# TCA cycle intermediates and related acids in liver of sedentary female F344 rats

Liver was taken from adult female Fischer 344 rats that served as sedentary controls in an 8-week endurance treadmill training study. Instead of running, they were placed on a stationary treadmill on the same schedule. Powdered liver was measured with a targeted gas chromatography–mass spectrometry panel of tricarboxylic acid (TCA) cycle intermediates and related organic and amino acids, quantified against isotope-labelled standards.

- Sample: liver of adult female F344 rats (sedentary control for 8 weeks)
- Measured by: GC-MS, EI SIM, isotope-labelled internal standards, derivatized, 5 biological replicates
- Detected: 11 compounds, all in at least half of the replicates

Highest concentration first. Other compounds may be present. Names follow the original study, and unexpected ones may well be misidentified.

- Lactic acid
- Malic acid
- Glutamic acid
- Aspartic acid
- Fumaric acid
- Succinic acid
- Citric acid
- 2-Oxoglutaric acid
- cis-Aconitic acid
- 2-Hydroxyglutaric acid
- Isocitric acid

Lactate far exceeds every other compound on the panel. Lactate and succinate can rise in the minutes between death and freezing, so their levels may partly reflect handling. Glutamate and aspartate, which exchange with 2-oxoglutarate and oxaloacetate by transamination, are among the most abundant analytes, while citrate, 2-oxoglutarate, cis-aconitate and isocitrate are much lower.